# Srrm1 Serine/arginine repetitive matrix protein 1, Drosophila melanogaster [Q9VU43]

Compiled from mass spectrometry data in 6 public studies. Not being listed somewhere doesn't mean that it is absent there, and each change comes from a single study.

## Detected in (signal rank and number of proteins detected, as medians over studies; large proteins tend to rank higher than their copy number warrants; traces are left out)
  head	#2900 of 5800 (2 studies, 2200 to 3500)
  S2R+ cells	#2600 of 4200 (1 study)
  prepupa	#4700 of 6900 (1 study)

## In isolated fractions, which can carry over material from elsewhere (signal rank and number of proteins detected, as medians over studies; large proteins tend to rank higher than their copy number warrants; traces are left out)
  embryo, nucleus	#840 of 3600 (1 study)

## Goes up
  indirect flight muscles of adult Drosophila melanogaster | salm knockdown vs wild type | 2-fold (n=2)